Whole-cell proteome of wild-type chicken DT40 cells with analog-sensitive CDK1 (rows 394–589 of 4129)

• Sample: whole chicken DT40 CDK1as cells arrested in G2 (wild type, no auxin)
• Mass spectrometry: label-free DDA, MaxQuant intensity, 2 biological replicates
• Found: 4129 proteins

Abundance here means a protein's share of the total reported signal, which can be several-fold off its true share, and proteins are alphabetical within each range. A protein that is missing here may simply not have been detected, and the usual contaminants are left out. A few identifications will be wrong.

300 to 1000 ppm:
• A0A8V0X5A6 (MCM N-terminal domain-containing protein)
• A0A8V1AFT8 (Dolichyl-diphosphooligosaccharide--protein glycosyltransferase subunit 1)
• ABCE1 (ATP binding cassette subfamily E member 1)
• ACACA (acetyl-CoA carboxylase)
• ACSBG2 (Long-chain-fatty-acid--CoA ligase ACSBG2)
• AIFM1 (Apoptosis inducing factor, mitochondria associated 1)
• AK2 (Adenylate kinase 2, mitochondrial)
• ALYREF (Aly/REF export factor)
• ANP32E (Acidic leucine-rich nuclear phosphoprotein 32 family member E)
• AP1G1 (AP-1 complex subunit gamma)
• API5 (Apoptosis inhibitor 5)
• AQR (Aquarius intron-binding spliceosomal factor)
• ARCN1 (Coatomer subunit delta)
• ARF3 (ADP-ribosylation factor 3)
• ARHGEF6 (Rho guanine nucleotide exchange factor 6)
• ATP1A1 (Sodium/potassium-transporting ATPase subunit alpha-1)
• ATP2A2 (Sarcoplasmic/endoplasmic reticulum calcium ATPase 2)
• ATP5L (ATP synthase subunit)
• ATP5PB (ATP synthase subunit b)
• BLMH (Bleomycin hydrolase)
• BOP1 (Ribosome biogenesis protein BOP1)
• BTK (Tyrosine-protein kinase BTK)
• BUB3 (Mitotic checkpoint protein BUB3)
• BYSL (Bystin like)
• BZW1 (eIF5-mimic protein 2)
• CAPRIN1 (Cell cycle associated protein 1)
• CAPZA1 (F-actin-capping protein subunit alpha-1)
• CAPZB (F-actin-capping protein subunit beta isoforms 1 and 2)
• CCNB2 (G2/mitotic-specific cyclin-B2)
• CDC42 (Cell division control protein 42 homolog)
• CDK2 (Cyclin-dependent kinase 2)
• cdk6 (Cyclin dependent kinase 6)
• CNBP (CCHC-type zinc finger nucleic acid binding protein)
• CNDP2 (Cytosolic non-specific dipeptidase)
• COX4I1 (Cytochrome c oxidase subunit 4)
• CTBPL (C-terminal binding protein-like)
• CTPS1 (CTP synthase)
• CYB5B (Cytochrome b5 type B)
• DARS (Aspartate--tRNA ligase, cytoplasmic)
• DCPS (m7GpppX diphosphatase)
• DDOST (Dolichyl-diphosphooligosaccharide--protein glycosyltransferase 48 kDa subunit)
• DDX17 (DEAD-box helicase 17)
• DLAT (Acetyltransferase component of pyruvate dehydrogenase complex)
• DNAJA4 (DnaJ heat shock protein family (Hsp40) member A4)
• DRG1 (Developmentally regulated GTP binding protein 1)
• DUT (Deoxyuridine 5-triphosphate nucleotidohydrolase)
• EHD3 (EH domain containing 3)
• EIF3K (Eukaryotic translation initiation factor 3 subunit K)
• EIF4H (Eukaryotic translation initiation factor 4H)
• EIF5 (Eukaryotic translation initiation factor 5)
• EIF5B (Eukaryotic translation initiation factor 5B)
• EIF6 (Eukaryotic translation initiation factor 6)
• ELMO1 (Engulfment and cell motility 1)
• EZR (Ezrin)
• FEN1 (Flap endonuclease 1)
• GEMIN5 (Gem nuclear organelle associated protein 5)
• GFPT1 (glutamine--fructose-6-phosphate transaminase (isomerizing))
• GLUD2 (Glutamate dehydrogenase 1, mitochondrial)
• HADH (3-hydroxyacyl-CoA dehydrogenase)
• HARS1 (histidine--tRNA ligase)
• HMGB3 (High mobility group protein B3)
• HNRNPAB (Heteroous nuclear ribonucleoprotein A/B)
• HNRNPDL (Heterogeneous nuclear ribonucleoprotein D-like)
• HSPA4 (Heat shock 70 kDa protein 4)
• IDH3A (Isocitrate dehydrogenase)
• IQGAP2 (IQ motif containing GTPase activating protein 2)
• KIF15 (Kinesin family member 15)
• KIF4 (Chromosome-associated kinesin KIF4)
• KIFC1 (Kinesin-like protein)
• KPNA4 (Importin subunit alpha)
• LMNB1 (Lamin-B1)
• LOC101749377 (Heterogeneous nuclear ribonucleoprotein L)
• LOC107050662 (Proteasome 26S subunit, non-ATPase 8)
• LOC423693 (RNA helicase)
• LOC776067 (RAN binding protein 2)
• MAGOH (Protein mago nashi homolog)
• MAPRE1 (Microtubule-associated protein RP/EB family member 1)
• MDN1 (Midasin)
• METAP1 (Methionine aminopeptidase 1)
• MSH2 (DNA mismatch repair protein)
• MSH6 (DNA mismatch repair protein Msh6)
• Mtch2 (Mitochondrial carrier 2)
• NAT10 (RNA cytidine acetyltransferase)
• NCAPG (Non-SMC condensin I complex subunit G)
• NOB1 (RNA-binding protein NOB1)
• NOL6 (Nucleolar protein 6)
• NPEPL1 (Aminopeptidase like 1)
• NPEPPS (Aminopeptidase)
• NSUN2 (RNA cytosine-C(5)-methyltransferase NSUN2)
• NUP153 (Nucleoporin 153)
• NUP93 (Nuclear pore complex protein Nup93)
• NUTF2 (Nuclear transport factor 2)
• OAT (Ornithine aminotransferase)
• OLA1 (Obg-like ATPase 1)
• OTUB1 (ubiquitinyl hydrolase 1)
• OXCT1 (Succinyl-CoA:3-ketoacid-coenzyme A transferase)
• P02789 (Ovotransferrin)
• PDCD6IP (Programmed cell death 6 interacting protein)
• PDS5A (Sister chromatid cohesion protein PDS5 homolog A)
• PDS5B (Sister chromatid cohesion protein PDS5 homolog B)
• PEBP1 (Phosphatidylethanolamine-binding protein 1)
• PGLS (6-phosphogluconolactonase)
• PITRM1 (Pitrilysin metalloproteinase 1)
• PLCG2 (1-phosphatidylinositol 4,5-bisphosphate phosphodiesterase gamma)
• POLR2B (DNA-directed RNA polymerase subunit beta)
• PPP2CA (Serine/threonine-protein phosphatase 2A catalytic subunit alpha isoform)
• PREP (Prolyl endopeptidase)
• PRPF6 (Pre-mRNA-processing factor 6)
• PSMA1 (Proteasome subunit alpha type-1)
• PSMA3 (Proteasome subunit alpha type)
• PSMA5 (Proteasome subunit alpha type-5)
• PSMB1 (Proteasome subunit beta 1)
• PSMB3 (Proteasome subunit beta type-3)
• PSMC1 (26S proteasome regulatory subunit 4)
• PSMC3 (Proteasome 26S subunit, ATPase 3)
• PSMD14 (Proteasome 26S subunit, non-ATPase 14)
• PSME3 (Proteasome activator complex subunit 3)
• PTGES3 (Prostaglandin E synthase 3)
• RAE1 (Rae1 protein homolog)
• RANBP1 (RAN binding protein 1)
• RAP1A (small monomeric GTPase)
• RBM23 (RNA binding motif protein 39)
• RFTN1 (Raftlin)
• RPL26 (Large ribosomal subunit protein uL24)
• RPL34 (Large ribosomal subunit protein eL34)
• RPS23 (Small ribosomal subunit protein uS12)
• RPS27L (40S ribosomal protein S27)
• RPS28 (Small ribosomal subunit protein eS28)
• RRM1 (Ribonucleoside-diphosphate reductase)
• RSL1D1 (Ribosomal L1 domain containing 1)
• RTCB (RNA-splicing ligase RtcB homolog)
• SF3A1 (Splicing factor 3a subunit 1)
• SF3B3 (Splicing factor 3B subunit 3)
• SHMT1 (Serine hydroxymethyltransferase)
• SMARCC1 (SWI/SNF related, matrix associated, actin dependent regulator of chromatin subfamily c member 1)
• SMC1 (Structural maintenance of chromosomes protein)
• SMC3 (Structural maintenance of chromosomes protein)
• SNRPA1 (Small nuclear ribonucleoprotein A)
• SNRPB (Small nuclear ribonucleoprotein-associated protein B')
• SNRPD1 (Small nuclear ribonucleoprotein Sm D1)
• SPTAN1 (Spectrin alpha chain, non-erythrocytic 1)
• SPTBN1 (Spectrin beta chain)
• SRP68 (Signal recognition particle subunit SRP68)
• SRP72 (Signal recognition particle subunit SRP72)
• SRPRB (Signal recognition particle receptor subunit beta)
• SRSF3 (Serine and arginine rich splicing factor 3)
• SRSF7L (Serine and arginine rich splicing factor 7 like)
• SSRP1 (FACT complex subunit SSRP1)
• STRAP (Serine-threonine kinase receptor-associated protein)
• SWAP70 (Switch-associated protein 70)
• THOC2 (THO complex subunit 2)
• TMPO (Thymopoietin)
• TPM3 (Tropomyosin 3)
• TPT1 (Translationally-controlled tumor protein homolog)
• TRABD (TraB domain containing)
• TXN (Thioredoxin)
• UBA52 (Ubiquitin-ribosomal protein eL40 fusion protein)
• UBE2D2 (Ubiquitin-conjugating enzyme E2 D2)
• UBR4 (Ubiquitin protein ligase E3 component n-recognin 4)
• UCHL5 (Ubiquitin carboxyl-terminal hydrolase)
• UMPS (Uridine 5-monophosphate synthase)
• UTP20 (UTP20 small subunit processome component)
• VPS29 (Vacuolar protein sorting-associated protein 29)
• WDR1 (WD repeat domain 1)

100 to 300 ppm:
• A0A8V0Y1R2 (Ribonucloprotein)
• AKR7A2 (Aldo-keto reductase family 7 like (gene/pseudogene))
• BUB1B (BUB1 mitotic checkpoint serine/threonine kinase B)
• CYC (Cytochrome c)
• DDX18 (ATP-dependent RNA helicase)
• DHX30 (ATP-dependent RNA helicase DHX30)
• DKC1 (H/ACA ribonucleoprotein complex subunit DKC1)
• DOCK8 (Dedicator of cytokinesis 8)
• ETF1 (Eukaryotic peptide chain release factor subunit 1)
• EVL (Ena/VASP-like protein)
• FKBP1A (peptidylprolyl isomerase)
• GOT1 (Aspartate aminotransferase, cytoplasmic)
• LAP3 (Cytosol aminopeptidase)
• NAA25 (N(alpha)-acetyltransferase 25, NatB auxiliary subunit)
• NOP2 (NOP2 nucleolar protein)
• P20763 (Ig lambda chain C region)
• PARK7 (Protein/nucleic acid deglycase DJ-1)
• PES1 (Pescadillo homolog)
• PPAT (Amidophosphoribosyltransferase)
• PRDX3 (Thioredoxin-dependent peroxide reductase, mitochondrial)
• PRIM1 (DNA primase)
• PTPRC (protein-tyrosine-phosphatase)
• RAP1B (Ras-related protein Rap-1b)
• RBM3 (Cold-inducible RNA-binding protein)
• RBMXL3 (Heterogeneous nuclear ribonucleoprotein A0)
• RCC2 (Regulator of chromosome condensation 2)
• RFC3 (Replication factor C subunit 3)
• RPL37A (Large ribosomal subunit protein eL43)
• SCCPDH (Saccharopine dehydrogenase-like oxidoreductase)
• SEPTIN11 (Septin-11)
• SMC4 (Structural maintenance of chromosomes protein)
• U2AF1 (U2 small nuclear RNA auxiliary factor 1)